**Rhodotorula toruloides 50S ribosomal protein l22 (RHTO_03970)**

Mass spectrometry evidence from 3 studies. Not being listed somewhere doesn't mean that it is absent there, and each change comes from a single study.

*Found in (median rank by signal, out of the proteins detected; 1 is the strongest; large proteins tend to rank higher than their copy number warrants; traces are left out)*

  cultured cells | rank 830 of 2800 (3 studies, 610 to 1200)

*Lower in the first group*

  Rhodotorula toruloides CBS 14 cells grown in batch bioreactor cultures under nitrogen limitation; xylose vs glucose as sole carbon source: 1.6-fold (n=3)
  Rhodotorula toruloides cells grown on xylose in batch bioreactors; 120 h stationary phase vs 48 h exponential phase: 2.1-fold (n=3)
  Rhodotorula toruloides cells grown on xylose in batch bioreactors; 168 h late stationary phase vs 48 h exponential phase: 1.9-fold (n=3)